**Arabidopsis thaliana VPS34, Phosphatidylinositol 3-kinase VPS34 [P42339]**

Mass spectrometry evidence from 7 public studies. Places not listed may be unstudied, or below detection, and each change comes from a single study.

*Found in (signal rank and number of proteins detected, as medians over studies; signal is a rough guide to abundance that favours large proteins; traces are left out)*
root	#4000 of 7100 (2 studies, 3800 to 4200)
seed	#5400 of 7800 (1 study)

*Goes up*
nitrogen starvation vs control with nitrogen, in atg5 knockout — Arabidopsis thaliana plants — 4.7-fold (n=4)
nitrogen starvation vs control with nitrogen, in atg7 knockout — Arabidopsis thaliana plants — quantified only in atg7 N starvation (n=4)

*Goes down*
imbibed (48 h) vs after-ripened seeds, monosomal fraction — seeds of Arabidopsis thaliana accession Cvi-0 — 2-fold (n=3)

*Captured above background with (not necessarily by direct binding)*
PNET1-TurboID pull-down vs wild type — streptavidin pull-downs of biotinylated proteins from 4-day-old Arabidopsis thaliana seedlings — quantified only in PNET1-TurboID (n=2)
ERC1-TurboID pull-down vs TurboID alone — streptavidin pull-downs of biotinylated proteins from Arabidopsis thaliana seedlings expressing TurboID — 3-fold (n=3)